== CTHT_0074540 (Small nuclear ribonucleoprotein G) in Chaetomium thermophilum [G0SI53] ==

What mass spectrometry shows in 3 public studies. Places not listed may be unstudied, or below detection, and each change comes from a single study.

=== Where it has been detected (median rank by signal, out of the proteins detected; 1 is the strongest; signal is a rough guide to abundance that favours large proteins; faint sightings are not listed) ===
* cultured cells [#960 of 5000 (1 study)]
* mycelium [#2300 of 3700 (1 study)]

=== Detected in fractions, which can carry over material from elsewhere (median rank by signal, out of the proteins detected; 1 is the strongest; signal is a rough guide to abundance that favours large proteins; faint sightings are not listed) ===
* cultured cells, high-molecular-weight SEC fractions [#240 of 3000 (1 study)]